## Homo sapiens STAT5B, Signal transducer and activator of transcription 5B (entries 1 to 236 of 473)

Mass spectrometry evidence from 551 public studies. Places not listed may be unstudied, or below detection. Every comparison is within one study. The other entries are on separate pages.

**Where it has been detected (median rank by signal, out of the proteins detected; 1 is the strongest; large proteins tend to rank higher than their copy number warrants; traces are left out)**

- LOUCY cells	no. 300 of 3600 (1 study)
- memory T cells	no. 380 of 5500 (1 study)
- naive T cells	no. 500 of 5400 (1 study)
- PEER cells	no. 440 of 3400 (1 study)
- CCRF-CEM cells	no. 500 of 3600 (1 study)
- low-density neutrophils	no. 500 of 3200 (1 study)
- blood	no. 510 of 3400 (1 study)
- CD4+ CAR-T cells	no. 640 of 5100 (1 study)
- P12-ICHIKAWA cells	no. 540 of 3300 (1 study)
- HSB-2 cells	no. 550 of 3300 (1 study)
- neutrophils	no. 530 of 3100 (4 studies, 240 to 1900)
- naive B cells	no. 420 of 1800 (1 study)
- peripheral blood leukocytes	no. 660 of 4100 (1 study)
- MOLT-16 cells	no. 670 of 3400 (1 study)
- leukocytes	no. 350 of 880 (1 study)
- iPSC-derived neuronal cells	no. 1100 of 7600 (1 study)
- CD4+ T cells	no. 990 of 5200 (4 studies, 670 to 3800)
- ALL-SIL cells	no. 790 of 3300 (1 study)
- KARPAS-45 cells	no. 820 of 3400 (1 study)
- platelets	no. 900 of 3300 (6 studies, 380 to 2000)
- adipose tissue mast cells	no. 860 of 3000 (1 study)
- thymus	no. 910 of 3100 (1 study)
- sputum	no. 840 of 2600 (1 study)
- blastocyst	no. 1300 of 5800 (1 study)
- HPB-ALL cells	no. 980 of 3200 (1 study)
- skin mast cells	no. 970 of 2900 (1 study)
- embryoid bodies	no. 1800 of 9500 (1 study)
- blood neutrophils	no. 1100 of 3900 (8 studies, middle half 570 to 1500)
- pancreatic tumor	no. 1600 of 7600 (3 studies, 1200 to 5200)
- kidney tubulointerstitium	no. 1600 of 6800 (1 study)
- soleus muscle	no. 1500 of 5800 (1 study)
- MOLT-4 cells	no. 1600 of 6100 (1 study)
- T-ALL cells	no. 1800 of 7500 (1 study)
- metastatic pancreatic ductal adenocarcinoma tumor	no. 1800 of 7000 (1 study)
- sperm	no. 1400 of 4000 (5 studies, 580 to 2400)
- CD8+ T cell clones	no. 1100 of 2800 (1 study)
- blood platelets	no. 1100 of 2600 (4 studies, 690 to 1800)
- kidney cortex	no. 1700 of 6200 (1 study)
- midbrain organoids	no. 1800 of 6300 (1 study)
- Merkel cell carcinoma xenograft tumor (Homo sapiens with Mus musculus)	no. 2300 of 11000 (1 study)
- thoracic aorta	no. 1900 of 6800 (1 study)
- CD8+ T cells	no. 1100 of 2400 (2 studies, 840 to 1400)
- conventional CD4+ T cells	no. 1200 of 3000 (1 study)
- breast	no. 1600 of 5000 (2 studies, 1100 to 2100)
- adrenal medulla	no. 1100 of 2400 (1 study)
- pancreatic neuroendocrine neoplasm	no. 1900 of 7000 (1 study)
- regulatory T cells	no. 1300 of 3100 (1 study)
- MAST109 cells	no. 2200 of 8700 (1 study)
- placental villi	no. 1400 of 3200 (1 study)
- umbilical vein endothelial cells	no. 1900 of 5900 (2 studies, 1100 to 2600)
- visceral adipose tissue	no. 970 of 1600 (1 study)
- meninges	no. 1400 of 3100 (1 study)
- GSC456 glioblastoma stem cells	no. 2100 of 7000 (1 study)
- iPSC-derived cardioids	no. 1700 of 4600 (1 study)
- skeletal muscle fibers	no. 1300 of 2600 (2 studies, 1200 to 1300)
- gingival crevicular fluid (Homo sapiens with microbial community)	no. 1200 of 2500 (1 study)
- thrombus	no. 1000 of 1800 (2 studies, 740 to 1400)
- skin	no. 1600 of 4100 (4 studies, 1400 to 2700)
- MEG-01 cells	no. 2200 of 7300 (2 studies, 1900 to 2500)
- placental villi (Homo sapiens with Zika virus)	no. 1500 of 3200 (1 study)
- K562 cells	no. 2000 of 5900 (23 studies, middle half 1600 to 2400)
- pancreatic islets	no. 2200 of 6900 (1 study)
- adrenal gland	no. 2100 of 6300 (3 studies, 1300 to 2900)
- HL-60 cells	no. 1900 of 5400 (3 studies, 880 to 3300)
- THP-1 macrophages	no. 2000 of 5500 (3 studies, 1800 to 3600)
- umbilical cord blood	no. 1300 of 2200 (1 study)
- prefrontal cortex	no. 2500 of 8500 (1 study)
- OECM-1 cells	no. 2200 of 6700 (1 study)
- LM2 cells	no. 2300 of 7400 (1 study)
- CD3+ T cells	no. 1500 of 3100 (1 study)
- SeAx cells	no. 1600 of 3500 (1 study)
- pancreatic stroma	no. 2000 of 5300 (1 study)
- femoral artery	no. 1600 of 3600 (1 study)
- CD4+CCR6+ T cells	no. 1900 of 5000 (1 study)
- colon	no. 1800 of 4400 (5 studies, 960 to 4300)
- peripheral blood mononuclear cells	no. 2200 of 6300 (3 studies, 930 to 4100)
- heart left ventricle	no. 1800 of 4300 (2 studies, 1200 to 2400)
- LX-2 cells	no. 2400 of 7300 (2 studies, 2200 to 2500)
- CD34+ bone marrow cells	no. 1800 of 4100 (1 study)
- vertebra	no. 2100 of 5700 (1 study)
- metastatic tumor	no. 1300 of 2100 (1 study)
- lentoid bodies	no. 2600 of 8700 (1 study)
- bronchoalveolar lavage fluid	no. 1900 of 4600 (1 study)
- iPSC-derived neural cells	no. 2600 of 8300 (1 study)
- T cells	no. 1800 of 3900 (6 studies, 750 to 2400)
- carotid artery	no. 1300 of 2200 (1 study)
- cardiac microtissue	no. 1700 of 3300 (1 study)
- lung tumor	no. 2000 of 4700 (3 studies, 1700 to 3900)
- CD8+ CAR-T cells	no. 2300 of 6400 (1 study)
- paraganglioma	no. 1700 of 3500 (1 study)
- neural stem cells	no. 2700 of 8400 (2 studies, 2300 to 3000)
- D283 Med cells	no. 2900 of 9600 (1 study)
- Jurkat cells	no. 2400 of 6500 (10 studies, middle half 1900 to 2800)
- mammary epithelial and breast cancer cell lines	no. 1900 of 4300 (1 study)
- RKO cells	no. 2100 of 5200 (3 studies, 2000 to 2400)
- NCI-H660 cells	no. 2900 of 9500 (1 study)
- Panc-1 cells	no. 2400 of 6600 (5 studies, 1200 to 5100)
- appendix	no. 1300 of 2000 (1 study)
- mature monocyte-derived dendritic cells (Homo sapiens with human herpesvirus 2)	no. 1800 of 3800 (1 study)
- telencephalic organoids	no. 2300 of 5900 (1 study)
- UT-7 cells	no. 2300 of 5900 (1 study)
- SEM cells	no. 2700 of 8100 (1 study)
- AML blasts	no. 2300 of 5800 (2 studies, 2000 to 2600)
- EA.hy926 cells	no. 2700 of 7900 (2 studies, 2200 to 3200)
- skeletal muscle	no. 1800 of 3700 (6 studies, 670 to 3400)
- mitral valve	no. 1700 of 3000 (1 study)
- monocytes	no. 1600 of 2800 (3 studies, 1100 to 2100)
- A549-ACE2 cells (Homo sapiens with Severe acute respiratory syndrome coronavirus 2)	no. 2400 of 6300 (1 study)
- SKOV3-IP1 cells	no. 2400 of 6300 (1 study)
- tumor	no. 2400 of 6200 (1 study)
- Ewing sarcoma cells	no. 2600 of 7300 (1 study)
- brain microvascular endothelial cells	no. 2500 of 6500 (2 studies, 2100 to 2900)
- synovial fibroblasts	no. 2400 of 6000 (1 study)
- exocrine pancreas	no. 2600 of 6700 (1 study)
- cerebellum	no. 1900 of 3500 (2 studies, 1400 to 2300)
- craniopharyngioma	no. 1900 of 3600 (1 study)
- exocrine pancreas parenchyma	no. 2400 of 5900 (1 study)
- tear fluid	no. 1800 of 3100 (2 studies, 1500 to 2000)
- monocyte-derived mature dendritic cells (Homo sapiens with Human alphaherpesvirus 2)	no. 2000 of 3900 (1 study)
- mature monocyte-derived dendritic cells (Homo sapiens with human herpesvirus 1)	no. 2000 of 3800 (1 study)
- liver metastasis	no. 2700 of 7000 (1 study)
- SCaBER cells	no. 2400 of 5400 (1 study)
- temporal cortex	no. 2400 of 5300 (1 study)
- 1BR3-hTERT cells	no. 2800 of 7400 (1 study)
- subcutaneous adipose tissue	no. 2100 of 3900 (3 studies, 790 to 3300)
- H460 cells	no. 2700 of 6500 (1 study)
- A549-ACE2 cells	no. 2600 of 6300 (1 study)
- induced neurons	no. 3000 of 8100 (2 studies, 2500 to 3500)
- SW1990 cells	no. 2800 of 7000 (1 study)
- aortic valve	no. 2100 of 3800 (1 study)
- urinary bladder	no. 2200 of 4600 (1 study)
- Mast97 cells	no. 3100 of 8700 (1 study)
- articular chondrocytes	no. 2800 of 7200 (1 study)
- monocytes (Homo sapiens with Zika virus)	no. 1800 of 2800 (1 study)
- AML cells	no. 2500 of 5400 (2 studies, 1800 to 3100)
- luminal progenitor cells	no. 2600 of 5800 (1 study)
- cultured breast cell line	no. 2800 of 6900 (1 study)
- mature monocyte-derived dendritic cells	no. 2100 of 3800 (1 study)
- induced regulatory T cells	no. 2000 of 3500 (1 study)
- ME-1 cells	no. 2600 of 5800 (1 study)
- olfactory bulb	no. 2000 of 3300 (1 study)
- monocyte-derived mature dendritic cells	no. 2100 of 3900 (1 study)
- kidney	no. 2400 of 4700 (2 studies, 2000 to 2700)
- cervical squamous cell carcinoma cells	no. 2800 of 6300 (1 study)
- C-28/I2 cells	no. 2100 of 3800 (1 study)
- SNU-423 cells	no. 2800 of 6600 (1 study)
- KCNR cells	no. 3300 of 8700 (1 study)
- placenta	no. 1800 of 2500 (1 study)
- activated CD4+ T cells	no. 2100 of 3400 (1 study)
- brain organoids (Homo sapiens with Oropouche virus)	no. 2600 of 5200 (1 study)
- intermediate monocytes	no. 2300 of 4100 (1 study)
- thyroid gland	no. 2300 of 4100 (2 studies, 1900 to 2600)
- RC-K8 cells	no. 3100 of 7800 (1 study)
- BJ-5ta cells	no. 2800 of 6400 (1 study)
- breast tumor	no. 2400 of 4600 (1 study)
- lymphoma cell lines	no. 3400 of 9100 (1 study)
- stem cell-derived cardiomyocyte aggregates	no. 2200 of 4000 (1 study)
- granulosa cells	no. 2700 of 5700 (1 study)
- monocyte-derived mature dendritic cells (Homo sapiens with Human alphaherpesvirus 1)	no. 2200 of 3900 (1 study)
- OCI-AML2 cells	no. 2600 of 5200 (2 studies, 1800 to 3400)
- patient-derived tumoroids	no. 2900 of 6600 (1 study)
- temporal artery	no. 2300 of 4200 (1 study)
- A549 cells (Homo sapiens with Simian adenovirus Y25 with Severe acute respiratory syndrome coronavirus 2)	no. 2900 of 6400 (1 study)
- SK-N-BE(2) cells	no. 3100 of 7600 (1 study)
- Kasumi-1 cells	no. 2400 of 4500 (3 studies, 960 to 3000)
- CD34+ hematopoietic stem/progenitor cells	no. 3100 of 7000 (1 study)
- PSN1 cells	no. 3500 of 8900 (1 study)
- iPSC-derived midbrain progenitor cells	no. 3000 of 6700 (1 study)
- PNT1A cells	no. 2700 of 5300 (1 study)
- liver	no. 2600 of 4900 (13 studies, middle half 1900 to 3200)
- neural progenitor cells	no. 3200 of 7300 (3 studies, 2400 to 3200)
- A549 cells (Homo sapiens with Influenza B virus)	no. 2700 of 5300 (1 study)
- brain	no. 2800 of 5700 (2 studies)
- pelvis	no. 2700 of 5400 (1 study)
- ECRF24 cells	no. 2100 of 3300 (1 study)
- diffuse intrinsic pontine glioma cells	no. 2300 of 3800 (1 study)
- Caco-2 cells (Homo sapiens with Severe acute respiratory syndrome coronavirus 2)	no. 3000 of 6300 (2 studies, 2200 to 3700)
- colon mucosa	no. 2100 of 3300 (3 studies, 1800 to 2200)
- dermal microvascular endothelial cells	no. 3100 of 6700 (2 studies, 1500 to 4600)
- peripheral blood leukemia cells	no. 2800 of 5600 (3 studies, 2500 to 3000)
- mobilized peripheral blood CD34+ cells	no. 3400 of 8300 (1 study)
- HPAC cells	no. 2900 of 6100 (1 study)
- iPSC-derived astrocytes (Homo sapiens with JC polyomavirus)	no. 3300 of 7600 (1 study)
- HMC3 cells	no. 3400 of 8200 (1 study)
- HMy2.C1R cells	no. 3300 of 7700 (1 study)
- head and neck squamous cell carcinoma tumor	no. 3600 of 9200 (1 study)
- occipital artery	no. 2500 of 4200 (1 study)
- KBM-7 cells	no. 3300 of 7500 (1 study)
- MIA PaCa-2 cells	no. 3000 of 6100 (5 studies, 2500 to 5600)
- acute myeloid leukemia cells	no. 2500 of 4300 (1 study)
- T47D cells	no. 2900 of 5900 (3 studies, 1800 to 4000)
- LP-1 cells	no. 3400 of 8100 (1 study)
- peripheral blood AML blasts	no. 2800 of 5500 (1 study)
- JeKo-1 cells	no. 2900 of 5500 (1 study)
- MCF7 and T47D cells	no. 3300 of 7400 (1 study)
- myocardium	no. 3000 of 6000 (1 study)
- EGI-1 cells	no. 2900 of 5800 (1 study)
- A375 cells	no. 3000 of 6000 (8 studies, middle half 2800 to 3700)
- Panc 10.05 cells	no. 2900 of 5500 (1 study)
- A375R cells	no. 2900 of 5600 (1 study)
- cortical organoids	no. 2300 of 3400 (1 study)
- MV4-11 cells	no. 3300 of 7000 (4 studies, 2100 to 4700)
- KG-1a cells	no. 3100 of 6000 (1 study)
- macrophages	no. 2500 of 3900 (1 study)
- brainstem	no. 2500 of 4000 (1 study)
- skin organoid epidermis	no. 3400 of 7100 (1 study)
- H9 embryonic stem cells	no. 2700 of 4600 (1 study)
- hematopoietic stem cells	no. 2400 of 3500 (1 study)
- cultured adipocytes	no. 3100 of 6000 (1 study)
- skull	no. 2900 of 5100 (1 study)
- embryonic stem cells	no. 3400 of 7200 (1 study)
- KM12C cells	no. 3300 of 6800 (1 study)
- cultured cancer cells	no. 3700 of 8300 (1 study)
- leukemic stem/progenitor cells	no. 3600 of 7800 (1 study)
- SW480 cells	no. 3600 of 7900 (5 studies, 3300 to 5300)
- GAMG cells	no. 3400 of 7000 (2 studies, 3200 to 3700)
- colorectal tumor	no. 3200 of 6100 (3 studies, 1800 to 4200)
- 2-cell embryo	no. 3200 of 6100 (1 study)
- MDA-MB-231 cells	no. 3300 of 6500 (10 studies, middle half 2700 to 3700)
- Ramos cells	no. 3400 of 6800 (1 study)
- B cells	no. 2700 of 4400 (2 studies, 1200 to 4300)
- BT-549 cells	no. 3500 of 7200 (2 studies, 2900 to 4100)
- ovarian tumor	no. 3500 of 7300 (3 studies, 1800 to 4800)
- colorectal cancer organoids	no. 3300 of 6300 (2 studies, 2800 to 3700)
- pancreas	no. 3300 of 6300 (2 studies, 3000 to 3600)
- tonsil	no. 2900 of 5000 (1 study)
- Caco-2 cells	no. 3600 of 7400 (1 study)
- cerebral cortex	no. 3200 of 6100 (2 studies, 3000 to 3500)
- cancer-associated fibroblasts	no. 3400 of 6700 (2 studies)
- melanoma cells	no. 3300 of 6100 (2 studies, 2600 to 4000)
- lung endothelial cells	no. 3900 of 8500 (1 study)
- white matter	no. 3500 of 6900 (1 study)
- skin fibroblasts	no. 2700 of 4100 (1 study)
- dermal lymphatic endothelial cells	no. 2900 of 4600 (1 study)
- vertebra bone marrow	no. 3100 of 5400 (1 study)
- SK-OV-3 cells	no. 2900 of 4900 (1 study)